## TG 14:0_26:0

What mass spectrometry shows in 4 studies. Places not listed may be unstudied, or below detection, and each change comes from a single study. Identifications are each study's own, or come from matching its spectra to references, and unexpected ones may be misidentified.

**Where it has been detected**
blood plasma (Homo sapiens) [2 studies]
MCF-7 cells (Homo sapiens) [1 study]
T-47D cells (Homo sapiens) [1 study]
liver (Mus musculus) [1 study]

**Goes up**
giredestrant (1 nM, 7 days) vs DMSO [human MCF-7 breast cancer cells]: 1.9-fold (n=4)
giredestrant plus palbociclib (7 days) vs DMSO [human MCF-7 breast cancer cells]: 2.6-fold (n=4)